**Uncharacterized protein (LDBPK_342390) in Leishmania donovani**

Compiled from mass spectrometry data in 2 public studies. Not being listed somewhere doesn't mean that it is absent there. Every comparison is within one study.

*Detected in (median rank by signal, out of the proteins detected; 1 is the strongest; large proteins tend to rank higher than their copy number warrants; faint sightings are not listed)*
• axenic amastigotes — no. 250 of 2500 (1 study)
• cultured cells — no. 2100 of 5800 (2 studies, 810 to 3300)

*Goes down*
• 24 h putrescine starvation vs putrescine-supplemented 0 h [Leishmania donovani ornithine decarboxylase deletion (del-odc) promastigotes]: 1.6× (n=3)
• 48 h putrescine starvation vs putrescine-supplemented 0 h [Leishmania donovani ornithine decarboxylase deletion (del-odc) promastigotes]: 2.9× (n=3)
• 48 h spermidine starvation vs spermidine-supplemented 0 h [Leishmania donovani spermidine synthase deletion (del-spdsyn) promastigotes]: 1.6× (n=3)